# Btf3 – Transcription factor BTF3, Mus musculus (entries 1 to 216 of 432)

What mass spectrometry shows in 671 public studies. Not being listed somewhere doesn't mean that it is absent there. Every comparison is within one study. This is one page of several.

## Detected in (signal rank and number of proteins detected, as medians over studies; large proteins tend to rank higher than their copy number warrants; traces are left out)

- CGR8 cells	rank 45 of 6000 (1 study)
- Pfa1 cells	rank 86 of 4100 (1 study)
- Renca cells	rank 58 of 920 (1 study)
- C2C12 myoblasts	rank 92 of 1700 (1 study)
- blood progenitor cells	rank 220 of 8300 (1 study)
- pluripotent stem cells	rank 240 of 7000 (1 study)
- renal proximal tubule cells	rank 140 of 2000 (1 study)
- retinal progenitor cells	rank 210 of 4700 (1 study)
- Ba/F3 cells	rank 220 of 4900 (3 studies, 160 to 580)
- pancreatic cancer cells	rank 280 of 7100 (1 study)
- embryo	rank 250 of 5700 (1 study)
- Pfa1 embryonic fibroblasts	rank 170 of 1900 (1 study)
- head	rank 300 of 5800 (1 study)
- BV-2 cells	rank 300 of 6000 (5 studies, 200 to 1800)
- CLU177 cells	rank 260 of 4100 (1 study)
- LSK hematopoietic stem and progenitor cells	rank 160 of 1500 (1 study)
- BMA3.1A7 cells	rank 320 of 5500 (1 study)
- hematopoietic progenitor cells	rank 360 of 6600 (1 study)
- forepaw	rank 260 of 3500 (1 study)
- CT26 cells	rank 210 of 2100 (1 study)
- Hepa 1-6 cells	rank 380 of 6100 (2 studies, 340 to 420)
- gastruloids	rank 350 of 5000 (1 study)
- small cell lung cancer cells	rank 390 of 5700 (1 study)
- activated B cells	rank 460 of 7800 (2 studies, 280 to 630)
- IMG microglial cells	rank 460 of 7700 (2 studies, 420 to 500)
- granulosa cells	rank 300 of 3200 (1 study)
- J774A.1 cells	rank 410 of 5900 (1 study)
- GT1-7 cells	rank 340 of 3700 (1 study)
- preCFU-E bone marrow progenitors	rank 380 of 4400 (1 study)
- CD8+ T cells	rank 470 of 6500 (15 studies, middle half 320 to 860)
- iKras PDAC cells	rank 420 of 5100 (1 study)
- cultured microglia	rank 500 of 7000 (1 study)
- embryonic stem cells	rank 420 of 4900 (26 studies, middle half 210 to 540)
- NIH-3T3 cells	rank 400 of 4300 (9 studies, middle half 370 to 630)
- cytotoxic T cells	rank 490 of 6600 (5 studies, 150 to 610)
- kidney medullary cells	rank 420 of 4200 (1 study)
- Hoxb8 progenitor cells	rank 450 of 4800 (1 study)
- bone marrow inflammatory monocytes	rank 540 of 6700 (1 study)
- B16-F10 cells	rank 570 of 7400 (1 study)
- blastocyst	rank 440 of 4300 (4 studies, 170 to 800)
- calvarial osteoblasts	rank 480 of 4800 (1 study)
- osteoclasts	rank 400 of 3400 (1 study)
- tenocytes	rank 550 of 6200 (1 study)
- LM3 cells	rank 530 of 5800 (1 study)
- cancer-associated fibroblasts	rank 520 of 5500 (1 study)
- mIMCD-3 cells	rank 500 of 5100 (2 studies, 460 to 540)
- Th17 cells	rank 490 of 4600 (2 studies, 280 to 700)
- immortalized bone marrow-derived macrophages	rank 480 of 4400 (5 studies, 400 to 650)
- activated T cells	rank 360 of 2300 (1 study)
- bone marrow stromal cells	rank 210 of 800 (1 study)
- 3T3-L1 adipocytes	rank 410 of 3000 (1 study)
- lens	rank 440 of 3100 (2 studies, 410 to 460)
- embryonic fibroblasts	rank 550 of 4800 (26 studies, middle half 360 to 710)
- NCU10K cells	rank 490 of 3600 (1 study)
- back skin	rank 500 of 3600 (1 study)
- MutuDC cells	rank 670 of 6400 (1 study)
- liver-recruited macrophages	rank 570 of 4600 (1 study)
- fetal liver HSPCs	rank 520 of 3800 (1 study)
- intestine	rank 740 of 7600 (3 studies, 710 to 860)
- primary myoblasts	rank 610 of 5000 (2 studies, 470 to 740)
- pericytes	rank 600 of 5000 (1 study)
- RAW264.7 cells	rank 530 of 3800 (6 studies, 380 to 970)
- leukemia stem cells	rank 670 of 6100 (2 studies, 280 to 1100)
- cortical neurons (Mus musculus with West Nile virus)	rank 600 of 4800 (1 study)
- RAW264.7 cells (Mus musculus with Streptococcus suis)	rank 470 of 2800 (1 study)
- pancreas	rank 740 of 7000 (3 studies, 330 to 1300)
- neuroblastoma tumor	rank 810 of 8200 (2 studies, 510 to 1100)
- somites	rank 780 of 7500 (1 study)
- pre-B cells	rank 500 of 3000 (2 studies, 170 to 820)
- pancreatic epithelial cells	rank 670 of 5400 (1 study)
- ileum	rank 720 of 6100 (1 study)
- reticulocytes	rank 440 of 2000 (1 study)
- CD4+ T cells	rank 760 of 6100 (9 studies, middle half 320 to 1000)
- lineage-negative bone marrow cells	rank 620 of 4000 (1 study)
- muscle-tendon junction	rank 580 of 3400 (1 study)
- MPC3 cells	rank 500 of 2500 (1 study)
- bone marrow	rank 520 of 2600 (5 studies, 340 to 1400)
- AML12 cells	rank 760 of 5600 (2 studies, 730 to 790)
- ML-1 cells	rank 850 of 7000 (1 study)
- spinal cord neural stem cells	rank 750 of 5400 (1 study)
- skin fibroblasts	rank 760 of 5400 (1 study)
- anterior presomitic mesoderm	rank 900 of 7500 (1 study)
- AML cells	rank 790 of 5600 (1 study)
- intestinal organoids	rank 710 of 4600 (3 studies, 340 to 820)
- T-cell blasts	rank 680 of 4100 (1 study)
- neocortex	rank 760 of 5100 (1 study)
- immortalized macrophages	rank 470 of 1900 (1 study)
- dorsal root ganglion	rank 950 of 7900 (3 studies, 830 to 2200)
- neural stem cells	rank 680 of 4000 (3 studies, 170 to 760)
- Hoxb8-derived macrophages	rank 770 of 5100 (2 studies, 480 to 1100)
- cultured hippocampal neurons	rank 720 of 4400 (1 study)
- embryo head	rank 940 of 7400 (1 study)
- preMegE bone marrow progenitors	rank 710 of 4200 (1 study)
- intestinal crypts	rank 710 of 4100 (1 study)
- Paneth cells	rank 760 of 4600 (1 study)
- alveolar macrophages	rank 710 of 4000 (1 study)
- naive CD8+ T cells	rank 780 of 4700 (2 studies, 680 to 870)
- distal colon	rank 880 of 6000 (1 study)
- bone marrow-derived macrophages (Mus musculus with Mycobacterium avium)	rank 530 of 2100 (1 study)
- lymph node T cells	rank 960 of 7000 (1 study)
- spermatocytes	rank 970 of 7000 (1 study)
- proximal colon	rank 890 of 5900 (1 study)
- cortical neurons	rank 890 of 5800 (6 studies, 360 to 2600)
- bEnd.3 cells	rank 860 of 5300 (2 studies, 830 to 880)
- B16 cells	rank 900 of 5600 (1 study)
- femur	rank 950 of 6200 (1 study)
- Paneth cells (Mus musculus with Salmonella enterica)	rank 820 of 4600 (1 study)
- natural killer cells	rank 820 of 4600 (2 studies, 650 to 1000)
- lung fibroblasts	rank 1000 of 7100 (1 study)
- bone marrow pro/pre-B cells	rank 800 of 4200 (1 study)
- posterior presomitic mesoderm	rank 1100 of 7400 (1 study)
- T cells	rank 890 of 5100 (4 studies, 460 to 1300)
- MEF cells	rank 900 of 5100 (1 study)
- lung tumor-derived cells	rank 570 of 2000 (1 study)
- Neuro-2a cells	rank 920 of 5200 (4 studies, 410 to 970)
- embryonic cerebral cortex	rank 1000 of 6200 (2 studies, 760 to 1200)
- spleen	rank 1000 of 6600 (11 studies, middle half 750 to 1400)
- mammary tumor cells	rank 680 of 2800 (2 studies, 210 to 1100)
- KPK cells	rank 780 of 3700 (1 study)
- spermatogonia	rank 1000 of 5900 (2 studies, 540 to 1500)
- TtT/GF cells	rank 600 of 2000 (1 study)
- LLC cells	rank 1000 of 5500 (1 study)
- monocytic MDSCs	rank 590 of 1900 (1 study)
- induced regulatory T cells	rank 850 of 3800 (1 study)
- muscle stem cells	rank 1100 of 5900 (2 studies, 540 to 1600)
- cochlea	rank 530 of 1500 (1 study)
- cortical cultures	rank 720 of 2700 (2 studies, 300 to 1100)
- fibroblasts	rank 1100 of 6400 (2 studies, 370 to 1900)
- peritoneal macrophages	rank 1200 of 6800 (1 study)
- heart left ventricle	rank 930 of 4200 (5 studies, 640 to 2500)
- bone marrow-derived macrophages	rank 950 of 4300 (12 studies, middle half 590 to 1500)
- bone marrow monocytes	rank 930 of 4100 (1 study)
- thymus	rank 1300 of 7800 (3 studies, 1200 to 1300)
- marginal zone B cells	rank 1000 of 4900 (1 study)
- splenic marginal zone B cells	rank 1000 of 4900 (1 study)
- spleen T cells	rank 850 of 3300 (1 study)
- splenic CD4+ T cells	rank 610 of 1700 (1 study)
- forearm bone	rank 1200 of 6400 (1 study)
- E0771 cells	rank 1200 of 6000 (1 study)
- tail tendon	rank 720 of 2300 (1 study)
- Y1 cells	rank 880 of 3400 (1 study)
- stomach	rank 1300 of 7700 (3 studies, 1300 to 1600)
- RIL-175 cells	rank 670 of 1900 (1 study)
- small intestine	rank 1200 of 6000 (2 studies, 820 to 1600)
- B cells	rank 1200 of 6000 (3 studies, 1000 to 1500)
- pelvis	rank 1200 of 6100 (1 study)
- colon	rank 950 of 3700 (10 studies, middle half 760 to 1500)
- quadriceps muscle	rank 1000 of 4200 (2 studies, 610 to 1500)
- hippocampal neurons	rank 1500 of 8000 (1 study)
- neural progenitor cells	rank 1100 of 4600 (2 studies, 400 to 1800)
- cardiac outflow tract	rank 1300 of 6200 (1 study)
- colon crypt stem cells	rank 660 of 1600 (1 study)
- tendon	rank 1000 of 3600 (1 study)
- C2C12 myotubes	rank 1000 of 3700 (4 studies, 83 to 1500)
- large intestine	rank 1400 of 7300 (1 study)
- muscle	rank 990 of 3500 (2 studies, 840 to 1200)
- Th2 cells	rank 1400 of 7200 (2 studies, 1200 to 1700)
- KP-1 cells	rank 1000 of 3600 (1 study)
- kidney tubules	rank 1300 of 6100 (2 studies, 1300 to 1400)
- frontal cortex	rank 1300 of 5400 (2 studies, 830 to 1700)
- pancreatic cancer organoids	rank 1200 of 5100 (1 study)
- activated splenocytes	rank 1200 of 5000 (1 study)
- colon absorptive progenitor cells	rank 710 of 1600 (1 study)
- naive CD4+ T cells	rank 850 of 2300 (2 studies, 760 to 940)
- hepatoma cells	rank 1600 of 8600 (1 study)
- soleus muscle	rank 1200 of 4500 (6 studies, 790 to 2900)
- C2C12 cells	rank 1400 of 6100 (2 studies, 1100 to 1600)
- cardiomyocytes	rank 1300 of 5500 (3 studies, 770 to 2900)
- ovary	rank 1500 of 6900 (2 studies, 900 to 2100)
- diaphragm	rank 1400 of 6100 (1 study)
- γδT17 cells	rank 1400 of 6100 (1 study)
- gonadal white adipocytes	rank 1600 of 7600 (1 study)
- mast cells	rank 1500 of 6600 (1 study)
- muscle satellite cells	rank 940 of 2700 (1 study)
- cecum	rank 1200 of 4200 (1 study)
- Hoxb8-derived neutrophils	rank 1200 of 3900 (1 study)
- colon enterocytes	rank 720 of 1500 (1 study)
- skin	rank 950 of 2600 (3 studies, 720 to 1000)
- Hoxb8-FL cells	rank 960 of 2600 (1 study)
- macrophages	rank 1400 of 5500 (2 studies, 1000 to 1800)
- bone marrow-derived dendritic cells	rank 1000 of 2900 (2 studies, 890 to 1200)
- bone marrow-derived dendritic cells (Mus musculus with Murine coronavirus)	rank 970 of 2600 (1 study)
- spinal cord macrophages	rank 1800 of 8400 (1 study)
- gonadal adipose tissue	rank 1500 of 6400 (1 study)
- primary hepatocytes	rank 1400 of 4900 (2 studies, 610 to 2200)
- blood myeloid cells	rank 1500 of 6000 (1 study)
- round spermatids	rank 1600 of 6100 (2 studies, 1300 to 1800)
- submandibular gland	rank 1200 of 3900 (1 study)
- sublingual gland	rank 1300 of 3900 (1 study)
- heart	rank 1300 of 3600 (31 studies, middle half 920 to 1600)
- cardiac endothelial cells	rank 970 of 2100 (1 study)
- spinal cord	rank 1200 of 3500 (3 studies, 1200 to 2200)
- pancreatic islets	rank 1600 of 5700 (6 studies, 830 to 4100)
- subcutaneous white adipose tissue	rank 1700 of 6100 (3 studies, 1400 to 3700)
- liver	rank 1500 of 4800 (84 studies, middle half 890 to 1800)
- cortical thymic epithelial cells	rank 1200 of 2900 (1 study)
- peritoneal exudate cells	rank 1500 of 4700 (1 study)
- colon secretory progenitor cells	rank 740 of 1100 (1 study)
- jejunum	rank 1500 of 4500 (4 studies, 730 to 3100)
- saliva	rank 1200 of 2700 (1 study)
- lung tumor	rank 1600 of 5000 (2 studies, 1300 to 1900)
- cortical GFP-negative cells	rank 1400 of 3900 (2 studies, 1000 to 1800)
- right ventricle	rank 1600 of 4900 (3 studies, 1400 to 1700)
- skeletal muscle	rank 1400 of 3700 (12 studies, middle half 1000 to 1700)
- type II pneumocytes	rank 930 of 1600 (1 study)
- lung	rank 1800 of 5800 (17 studies, middle half 1400 to 2200)
- rectus femoris muscle	rank 1200 of 2700 (1 study)
- intestinal epithelial cells	rank 2000 of 7300 (1 study)
- left atrium	rank 1700 of 5300 (2 studies, 1500 to 1900)
- kidney (Mus musculus with Mouse kidney parvovirus)	rank 1100 of 2100 (1 study)
- microglia	rank 1800 of 5600 (8 studies, middle half 1600 to 2100)
- heart infarct border zone	rank 1300 of 2900 (1 study)
- colon epithelial cells	rank 1700 of 4700 (5 studies, 260 to 2100)
- testis	rank 1900 of 5900 (7 studies, 360 to 3600)
- gastrocnemius muscle	rank 1500 of 3800 (4 studies, 1200 to 2700)
- left ventricle	rank 1700 of 4800 (5 studies, 1300 to 2600)